# Protein content of untreated dog MDCK kidney epithelial cells [1-248 of 745]

MDCK is a long-established cell line derived from the kidney tubule epithelium of a dog and is widely used as a model of polarized renal epithelium. These cells were grown in standard medium with fetal bovine serum and received neither crystals nor drug. They are the untreated controls of a study on how calcium oxalate monohydrate crystals, the main component of kidney stones, push renal cells toward a mesenchymal state, and whether chlorogenic acid prevents this. Whole-cell proteins were digested and analysed by label-free mass spectrometry.

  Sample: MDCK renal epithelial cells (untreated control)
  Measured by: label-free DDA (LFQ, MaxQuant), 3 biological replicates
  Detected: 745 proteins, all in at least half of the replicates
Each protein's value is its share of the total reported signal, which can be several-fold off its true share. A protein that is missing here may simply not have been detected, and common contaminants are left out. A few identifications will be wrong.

1. ACTB Actin, cytoplasmic 1 from Bos taurus — 29000 ppm
2. H2bc9/H2bc14/H2bc18 Histone H2B type 1-H from Bos taurus — 29000 ppm
3. LGALS3 Galectin-3 from Canis lupus — 22000 ppm
4. Hist1h4a Histone H4 from Bos taurus — 21000 ppm
5. HIST1H2AC Histone H2A type 1-C from Homo sapiens — 16000 ppm
6. EEF1A1 Elongation factor 1-alpha 1 from Bos taurus — 16000 ppm
7. HSP90AB1 Heat shock protein HSP 90-beta from Bos taurus — 15000 ppm
8. GAPDH Glyceraldehyde-3-phosphate dehydrogenase from Canis lupus — 14000 ppm
9. H3-5 Histone H3.1 from Bos taurus — 12000 ppm
10. YWHAZ 14-3-3 protein zeta/delta from Bos taurus — 11000 ppm
11. TUBB4B/TUBB4A Tubulin beta-4B chain from Bos taurus — 11000 ppm
12. HSPA8 Heat shock cognate 71 kDa protein from Bos taurus — 9600 ppm
13. H1-3/H1-2 Histone H1.3 from Bos taurus — 9100 ppm
14. PRDX1 Peroxiredoxin-1 from Bos taurus — 8400 ppm
15. ANXA2 Annexin A2 from Canis lupus — 7800 ppm
16. ANXA1 Annexin A1 from Equus caballus — 7700 ppm
17. NPM1 Nucleophosmin from Bos taurus — 7400 ppm
18. RPS27A Ubiquitin-ribosomal protein eS31 fusion protein from Bos taurus — 7400 ppm
19. Eef1g Elongation factor 1-gamma from Bos taurus — 7300 ppm
20. TAGLN2 Transgelin-2 from Bos taurus — 7100 ppm
21. TUBA1D Tubulin alpha-1D chain from Bos taurus — 7100 ppm
22. KRT19 Keratin, type I cytoskeletal 19 from Bos taurus — 6700 ppm
23. ANXA1 Annexin A1 from Homo sapiens — 6300 ppm
24. KRT8 Keratin, type II cytoskeletal 8 from Homo sapiens — 6200 ppm
25. HSP90AA1 Heat shock protein HSP 90-alpha from Bos taurus — 5900 ppm
26. EEF2 Elongation factor 2 from Bos taurus — 5800 ppm
27. CSE1L Exportin-2 from Bos taurus — 5700 ppm
28. HSPD1 60 kDa heat shock protein, mitochondrial from Bos taurus — 5600 ppm
29. PTMA Prothymosin alpha from Bos taurus — 5500 ppm
30. TPI1 Triosephosphate isomerase from Canis lupus — 5400 ppm
31. RPS3A Small ribosomal subunit protein eS1 from Bos taurus — 5400 ppm
32. LDHB L-lactate dehydrogenase B chain from Homo sapiens — 5300 ppm
33. PPIA Peptidyl-prolyl cis-trans isomerase A from Aotus trivirgatus — 5300 ppm
34. HNRNPA1 Heterogeneous nuclear ribonucleoprotein A1 from Bos taurus — 5100 ppm
35. RPS13 Small ribosomal subunit protein uS15 from Bos taurus — 4900 ppm
36. RPL7A Large ribosomal subunit protein eL8 from Bos taurus — 4800 ppm
37. HMGB1 High mobility group protein B1 from Canis lupus — 4800 ppm
38. RPS2 Small ribosomal subunit protein uS5 from Bos taurus — 4700 ppm
39. Eno1 Alpha-enolase from Homo sapiens — 4600 ppm
40. PKM Pyruvate kinase PKM from Homo sapiens — 4500 ppm
41. PFN1 Profilin-1 from Bos taurus — 4400 ppm
42. RPS19 Small ribosomal subunit protein eS19 from Bos taurus — 4400 ppm
43. EIF5A Eukaryotic translation initiation factor 5A-1 from Bos taurus — 4300 ppm
44. HNRNPK Heterogeneous nuclear ribonucleoprotein K from Bos taurus — 4200 ppm
45. SLC25A6 ADP/ATP translocase 3 from Bos taurus — 4100 ppm
46. RPL23A Large ribosomal subunit protein uL23 from Bos taurus — 4100 ppm
47. TXN Thioredoxin from Bos taurus — 4100 ppm
48. ALDOA Fructose-bisphosphate aldolase A from Homo sapiens — 4100 ppm
49. LMNA Prelamin-A/C from Homo sapiens — 4000 ppm
50. KRT8 Keratin, type II cytoskeletal 8 from Bos taurus — 3900 ppm
51. Sfn 14-3-3 protein sigma from Bos taurus — 3900 ppm
52. RPS28 Small ribosomal subunit protein eS28 from Bos taurus — 3900 ppm
53. HNRNPU Heterogeneous nuclear ribonucleoprotein U from Homo sapiens — 3800 ppm
54. HSPA5 Endoplasmic reticulum chaperone BiP from Bos taurus — 3800 ppm
55. ATP5F1A ATP synthase F(1) complex subunit alpha, mitochondrial from Bos taurus — 3800 ppm
56. RPS20 Small ribosomal subunit protein uS10 from Bos taurus — 3800 ppm
57. RPL27A Large ribosomal subunit protein uL15 from Bos taurus — 3800 ppm
58. RPSA Small ribosomal subunit protein uS2 from Bos taurus — 3700 ppm
59. Ldha L-lactate dehydrogenase A chain from Macaca fascicularis — 3700 ppm
60. EIF4A1 Eukaryotic initiation factor 4A-I from Bos taurus — 3700 ppm
61. HNRNPA2B1 Heterogeneous nuclear ribonucleoproteins A2/B1 from Bos taurus — 3600 ppm
62. RPL35A Large ribosomal subunit protein eL33 from Bos taurus — 3600 ppm
63. NCL Nucleolin from Homo sapiens — 3500 ppm
64. RPL3 Large ribosomal subunit protein uL3 from Bos taurus — 3500 ppm
65. RPS14 Small ribosomal subunit protein uS11 from Cricetulus griseus — 3500 ppm
66. RPL4 Large ribosomal subunit protein uL4 from Canis lupus — 3500 ppm
67. RPL11 Large ribosomal subunit protein uL5 from Bos taurus — 3400 ppm
68. Atp5f1b ATP synthase F(1) complex catalytic subunit beta, mitochondrial from Bos taurus — 3400 ppm
69. EZR Ezrin from Homo sapiens — 3400 ppm
70. Rpl5 Large ribosomal subunit protein uL18 from Bos taurus — 3400 ppm
71. CFL1 Cofilin-1 from Bos taurus — 3300 ppm
72. RPL12 Large ribosomal subunit protein uL11 from Canis lupus — 3300 ppm
73. RPS8 Small ribosomal subunit protein eS8 from Bos taurus — 3300 ppm
74. RPS6 Small ribosomal subunit protein eS6 from Bos taurus — 3300 ppm
75. HNRNPD Heterogeneous nuclear ribonucleoprotein D0 from Homo sapiens — 3300 ppm
76. RPS3 Small ribosomal subunit protein uS3 from Canis lupus — 3200 ppm
77. RPL15 Large ribosomal subunit protein eL15 from Canis lupus — 3200 ppm
78. MDH2 Malate dehydrogenase, mitochondrial from Felis catus — 3100 ppm
79. RPS27/RPS27L Small ribosomal subunit protein eS27 from Bos taurus — 3100 ppm
80. RPL18 Large ribosomal subunit protein eL18 from Canis lupus — 3100 ppm
81. RPS9 Small ribosomal subunit protein uS4 from Bos taurus — 3100 ppm
82. RPS11 Small ribosomal subunit protein uS17 from Canis lupus — 3100 ppm
83. HSP90B1 Endoplasmin from Canis lupus — 3100 ppm
84. RPL10 Large ribosomal subunit protein uL16 from Bos taurus — 3100 ppm
85. RPL34 Large ribosomal subunit protein eL34 from Homo sapiens — 3100 ppm
86. RPLP2 Large ribosomal subunit protein P2 from Bos taurus — 3100 ppm
87. Tpm3 Tropomyosin alpha-3 chain from Rattus norvegicus — 3000 ppm
88. TUBB Tubulin beta chain from Bos taurus — 2900 ppm
89. RPL31 Large ribosomal subunit protein eL31 from Bos taurus — 2900 ppm
90. RPS4X Small ribosomal subunit protein eS4, X isoform from Bos taurus — 2900 ppm
91. CCT8 T-complex protein 1 subunit theta from Homo sapiens — 2900 ppm
92. CCT2 T-complex protein 1 subunit beta from Bos taurus — 2900 ppm
93. NME1 Nucleoside diphosphate kinase A from Canis lupus — 2900 ppm
94. RPL19 Large ribosomal subunit protein eL19 from Canis lupus — 2900 ppm
95. RPS18 Small ribosomal subunit protein uS13 from Canis lupus — 2800 ppm
96. RPL37A Large ribosomal subunit protein eL43 from Bos taurus — 2800 ppm
97. HNRNPH1 Heterogeneous nuclear ribonucleoprotein H from Homo sapiens — 2800 ppm
98. CANX Calnexin from Canis lupus — 2800 ppm
99. RPS16 Small ribosomal subunit protein uS9 from Bos taurus — 2800 ppm
100. RPL8 Large ribosomal subunit protein uL2 from Bos taurus — 2700 ppm
101. Krt19 Keratin, type I cytoskeletal 19 from Mesocricetus auratus — 2700 ppm
102. HSPE1 10 kDa heat shock protein, mitochondrial from Bos taurus — 2700 ppm
103. RPS5 Small ribosomal subunit protein uS7 from Bos taurus — 2600 ppm
104. Cct4 T-complex protein 1 subunit delta from Homo sapiens — 2600 ppm
105. RPS25 Small ribosomal subunit protein eS25 from Bos taurus — 2600 ppm
106. RPL14 Large ribosomal subunit protein eL14 from Bos taurus — 2600 ppm
107. RAN GTP-binding nuclear protein Ran from Canis lupus — 2600 ppm
108. RPLP0/RPLP0P6 Large ribosomal subunit protein uL10 from Bos taurus — 2600 ppm
109. RPL27 Large ribosomal subunit protein eL27 from Canis lupus — 2600 ppm
110. LMNB1 Lamin-B1 from Homo sapiens — 2500 ppm
111. KRT7 Keratin, type II cytoskeletal 7 from Homo sapiens — 2500 ppm
112. S100A10 Protein S100-A10 from Bos taurus — 2500 ppm
113. TKT Transketolase from Bos taurus — 2500 ppm
114. S100A11 Protein S100-A11 from Homo sapiens — 2500 ppm
115. RPL17 Large ribosomal subunit protein uL22 from Bos taurus — 2500 ppm
116. RPS15A Small ribosomal subunit protein uS8 from Bos taurus — 2500 ppm
117. CSN1S1 Alpha-S1-casein from Bos taurus — 2500 ppm
118. RPL30 Large ribosomal subunit protein eL30 from Bos taurus — 2500 ppm
119. RPL36 Large ribosomal subunit protein eL36 from Bos taurus — 2500 ppm
120. SERBP1 SERPINE1 mRNA-binding protein 1 from Homo sapiens — 2400 ppm
121. RPL35 Large ribosomal subunit protein uL29 from Bos taurus — 2400 ppm
122. Plec Plectin from Mus musculus — 2400 ppm
123. PCBP1 Poly(rC)-binding protein 1 from Bos taurus — 2400 ppm
124. RPS12 Small ribosomal subunit protein eS12 from Bos taurus — 2400 ppm
125. HSPA9 Stress-70 protein, mitochondrial from Bos taurus — 2400 ppm
126. RPL22 Large ribosomal subunit protein eL22 from Homo sapiens — 2300 ppm
127. RPS23 Small ribosomal subunit protein uS12 from Bos taurus — 2300 ppm
128. CALR Calreticulin from Bos taurus — 2300 ppm
129. RPL23 Large ribosomal subunit protein uL14 from Canis lupus — 2300 ppm
130. HMGN2 Non-histone chromosomal protein HMG-17 from Canis lupus — 2200 ppm
131. PTBP1 Polypyrimidine tract-binding protein 1 from Homo sapiens — 2200 ppm
132. DDX5 Probable ATP-dependent RNA helicase DDX5 from Homo sapiens — 2200 ppm
133. RPS7 Small ribosomal subunit protein eS7 from Bos taurus — 2200 ppm
134. YWHAB 14-3-3 protein beta/alpha from Bos taurus — 2100 ppm
135. Pcbp2/Pcbp3 Poly(rC)-binding protein 2 from Homo sapiens — 2100 ppm
136. RPS26 Small ribosomal subunit protein eS26 from Bos taurus — 2100 ppm
137. HNRNPC Heterogeneous nuclear ribonucleoprotein C from Homo sapiens — 2100 ppm
138. RPL32 Large ribosomal subunit protein eL32 from Canis lupus — 2100 ppm
139. RPL28 Large ribosomal subunit protein eL28 from Bos taurus — 2100 ppm
140. HNRNPM Heterogeneous nuclear ribonucleoprotein M from Homo sapiens — 2100 ppm
141. Hnrnpab Heterogeneous nuclear ribonucleoprotein A/B from Mus musculus — 2100 ppm
142. RPL10A Large ribosomal subunit protein uL1 from Bos taurus — 2000 ppm
143. RPL13A Large ribosomal subunit protein uL13 from Canis lupus — 2000 ppm
144. GNB2L1 Small ribosomal subunit protein RACK1 from Bos taurus — 2000 ppm
145. PEBP1 Phosphatidylethanolamine-binding protein 1 from Canis lupus — 2000 ppm
146. RPL24 Large ribosomal subunit protein eL24 from Bos taurus — 1900 ppm
147. RAC1 Ras-related C3 botulinum toxin substrate 1 from Canis lupus — 1900 ppm
148. KRT18 Keratin, type I cytoskeletal 18 from Homo sapiens — 1900 ppm
149. Rpl7 Large ribosomal subunit protein uL30 from Bos taurus — 1800 ppm
150. PDIA3 Protein disulfide-isomerase A3 from Chlorocebus aethiops — 1800 ppm
151. EEF1B Elongation factor 1-beta from Bos taurus — 1800 ppm
152. Plec Plectin from Rattus norvegicus — 1800 ppm
153. RBBP7 Histone-binding protein RBBP7 from Bos taurus — 1800 ppm
154. YWHAE 14-3-3 protein epsilon from Bos taurus — 1800 ppm
155. VDAC2 Non-selective voltage-gated ion channel VDAC2 from Bos taurus — 1700 ppm
156. Set Protein SET from Homo sapiens — 1700 ppm
157. NME2 Nucleoside diphosphate kinase B from Canis lupus — 1700 ppm
158. AHNAK Neuroblast differentiation-associated protein AHNAK from Homo sapiens — 1700 ppm
159. VDAC1 Non-selective voltage-gated ion channel VDAC1 from Bos taurus — 1700 ppm
160. NACA Nascent polypeptide-associated complex subunit alpha from Bos taurus — 1700 ppm
161. CCT7 T-complex protein 1 subunit eta from Bos taurus — 1700 ppm
162. P01967 Hemoglobin subunit alpha-1 from Bison bonasus — 1700 ppm
163. CCT3 T-complex protein 1 subunit gamma from Bos taurus — 1700 ppm
164. RPL26 Large ribosomal subunit protein uL24 from Ailuropoda melanoleuca — 1600 ppm
165. VCP Transitional endoplasmic reticulum ATPase from Bos taurus — 1600 ppm
166. SRSF2 Serine/arginine-rich splicing factor 2 from Bos taurus — 1600 ppm
167. SLC25A3 Solute carrier family 25 member 3 from Bos taurus — 1600 ppm
168. RPL21 Large ribosomal subunit protein eL21 from Capra hircus — 1600 ppm
169. RBMX RNA-binding motif protein, X chromosome from Homo sapiens — 1600 ppm
170. PHB1 Prohibitin 1 from Bos taurus — 1600 ppm
171. CAV1 Caveolin-1 from Canis lupus — 1600 ppm
172. PHB2 Prohibitin-2 from Bos taurus — 1500 ppm
173. CALM2 Calmodulin from Bos taurus — 1500 ppm
174. RPS17 Small ribosomal subunit protein eS17 from Canis lupus — 1500 ppm
175. S100A6 Protein S100-A6 from Mus musculus — 1500 ppm
176. MTHFD1 C-1-tetrahydrofolate synthase, cytoplasmic from Homo sapiens — 1500 ppm
177. FLNA Filamin-A from Homo sapiens — 1500 ppm
178. PGAM1 Phosphoglycerate mutase 1 from Bos taurus — 1500 ppm
179. RPL36A Large ribosomal subunit protein eL42 from Canis lupus — 1500 ppm
180. HSPA4 Heat shock 70 kDa protein 4 from Canis lupus — 1400 ppm
181. ATP1A1 Sodium/potassium-transporting ATPase subunit alpha-1 from Canis lupus — 1400 ppm
182. YBX1 Y-box-binding protein 1 from Bos taurus — 1400 ppm
183. LDHA L-lactate dehydrogenase A chain from Homo sapiens — 1400 ppm
184. UBE2N Ubiquitin-conjugating enzyme E2 N from Bos taurus — 1400 ppm
185. SRSF6 Serine/arginine-rich splicing factor 6 from Bos taurus — 1400 ppm
186. SYNCRIP Heterogeneous nuclear ribonucleoprotein Q from Homo sapiens — 1400 ppm
187. ACTN4 Alpha-actinin-4 from Bos taurus — 1400 ppm
188. ARHGDIA Rho GDP-dissociation inhibitor 1 from Bos taurus — 1300 ppm
189. HNRNPL Heterogeneous nuclear ribonucleoprotein L from Homo sapiens — 1300 ppm
190. PPIB Peptidyl-prolyl cis-trans isomerase B from Bos taurus — 1300 ppm
191. CA2 Carbonic anhydrase 2 from Homo sapiens — 1300 ppm
192. EZR Ezrin from Bos taurus — 1300 ppm
193. PSMD2 26S proteasome non-ATPase regulatory subunit 2 from Bos taurus — 1300 ppm
194. PLEC Plectin from Homo sapiens — 1300 ppm
195. SUMO2 Small ubiquitin-related modifier 2 from Bos taurus — 1300 ppm
196. Pkm Pyruvate kinase PKM from Rattus norvegicus — 1300 ppm
197. PPP1CB Serine/threonine-protein phosphatase PP1-beta catalytic subunit from Canis lupus — 1300 ppm
198. PGK1 Phosphoglycerate kinase 1 from Bos taurus — 1300 ppm
199. MYL6 Myosin light polypeptide 6 from Bos taurus — 1200 ppm
200. RPL18A Large ribosomal subunit protein eL20 from Bos taurus — 1200 ppm
201. BANF1 Barrier-to-autointegration factor from Bos taurus — 1200 ppm
202. CLTC Clathrin heavy chain 1 from Bos taurus — 1200 ppm
203. SOD1 Superoxide dismutase [Cu-Zn] from Canis lupus — 1200 ppm
204. RPS21 Small ribosomal subunit protein eS21 from Bos taurus — 1200 ppm
205. EIF1AX Eukaryotic translation initiation factor 1A, X-chromosomal from Homo sapiens — 1200 ppm
206. ACTN1 Alpha-actinin-1 from Bos taurus — 1200 ppm
207. Lmnb1 Lamin-B1 from Mus musculus — 1200 ppm
208. YWHAQ 14-3-3 protein theta from Bos taurus — 1200 ppm
209. CCT6A T-complex protein 1 subunit zeta from Bos taurus — 1200 ppm
210. PA2G4 Proliferation-associated protein 2G4 from Homo sapiens — 1200 ppm
211. STIP1 Stress-induced-phosphoprotein 1 from Bos taurus — 1200 ppm
212. HNRNPR Heterogeneous nuclear ribonucleoprotein R from Homo sapiens — 1200 ppm
213. GOT2 Aspartate aminotransferase, mitochondrial from Bos taurus — 1200 ppm
214. TPT1 Translationally-controlled tumor protein from Bos taurus — 1200 ppm
215. Sin3a Paired amphipathic helix protein Sin3a from Homo sapiens — 1200 ppm
216. RANBP1 Ran-specific GTPase-activating protein from Bos taurus — 1200 ppm
217. FARSB Phenylalanine--tRNA ligase beta subunit from Homo sapiens — 1100 ppm
218. D1Pas1/Ddx3x/Ddx3y Putative ATP-dependent RNA helicase Pl10 from Homo sapiens — 1100 ppm
219. Ipo5 Importin-5 from Homo sapiens — 1100 ppm
220. KHSRP Far upstream element-binding protein 2 from Homo sapiens — 1100 ppm
221. G3BP1 Ras GTPase-activating protein-binding protein 1 from Bos taurus — 1100 ppm
222. SHMT2 Serine hydroxymethyltransferase, mitochondrial from Oryctolagus cuniculus — 1100 ppm
223. SFPQ Splicing factor, proline- and glutamine-rich from Homo sapiens — 1100 ppm
224. FKBP4 Peptidyl-prolyl cis-trans isomerase FKBP4 from Mus musculus — 1000 ppm
225. PABPC1 Polyadenylate-binding protein 1 from Bos taurus — 1000 ppm
226. PAICS Bifunctional phosphoribosylaminoimidazole carboxylase/phosphoribosylaminoimidazole succinocarboxamide synthetase from Homo sapiens — 1000 ppm
227. CCT5 T-complex protein 1 subunit epsilon from Homo sapiens — 1000 ppm
228. MYH9 Myosin-9 from Canis lupus — 1000 ppm
229. ATP5PB ATP synthase peripheral stalk subunit b, mitochondrial from Bos taurus — 1000 ppm
230. HNRNPA3 Heterogeneous nuclear ribonucleoprotein A3 from Homo sapiens — 1000 ppm
231. GNB1 Guanine nucleotide-binding protein G(I)/G(S)/G(T) subunit beta-1 from Canis lupus — 1000 ppm
232. Prmt1 Protein arginine N-methyltransferase 1 from Homo sapiens — 1000 ppm
233. DDX21 Nucleolar RNA helicase 2 from Homo sapiens — 1000 ppm
234. PHGDH D-3-phosphoglycerate dehydrogenase from Bos taurus — 1000 ppm
235. MDH1 Malate dehydrogenase, cytoplasmic from Bos taurus — 1000 ppm
236. TALDO1 Transaldolase from Cricetulus griseus — 990 ppm
237. PGD 6-phosphogluconate dehydrogenase, decarboxylating from Homo sapiens — 970 ppm
238. Snrpd3 Small nuclear ribonucleoprotein Sm D3 from Homo sapiens — 970 ppm
239. ARPC4 Actin-related protein 2/3 complex subunit 4 from Bos taurus — 960 ppm
240. Krt18 Keratin, type I cytoskeletal 18 from Mus musculus — 960 ppm
241. PRDX6 Peroxiredoxin-6 from Bos taurus — 960 ppm
242. DBI Acyl-CoA-binding protein from Canis lupus — 950 ppm
243. TCP1 T-complex protein 1 subunit alpha from Cricetulus griseus — 950 ppm
244. Kpnb1 Importin subunit beta-1 from Mus musculus — 950 ppm
245. HSPH1 Heat shock protein 105 kDa from Bos taurus — 910 ppm
246. Wdr1 WD repeat-containing protein 1 from Bos taurus — 910 ppm
247. FKBP1A Peptidyl-prolyl cis-trans isomerase FKBP1A from Bos taurus — 910 ppm
248. SNRPD2 Small nuclear ribonucleoprotein Sm D2 from Bos taurus — 900 ppm

Beside actin, histones, glycolytic enzymes, translation factors and chaperones, the epithelial character of the cells shows in abundant galectin-3, annexins A1 and A2, and the simple-epithelium keratins 8 and 19. Proteins were matched against a database covering many mammals rather than dog alone, so many gene and protein names are those of the closest human, cow or mouse homologue.